## Leishmania donovani LDBPK_111000 – Pyruvate, phosphate dikinase

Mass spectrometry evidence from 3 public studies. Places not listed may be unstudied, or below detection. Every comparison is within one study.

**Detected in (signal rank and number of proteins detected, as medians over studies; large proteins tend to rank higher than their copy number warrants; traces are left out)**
  cultured cells  rank 38 of 5600 (3 studies, 28 to 400)
  axenic amastigotes  rank 330 of 2500 (1 study)

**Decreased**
  24 h putrescine starvation vs putrescine-supplemented 0 h — Leishmania donovani ornithine decarboxylase deletion (del-odc) promastigotes — 1.4-fold (n=3)
  48 h putrescine starvation vs putrescine-supplemented 0 h — Leishmania donovani ornithine decarboxylase deletion (del-odc) promastigotes — 1.4-fold (n=3)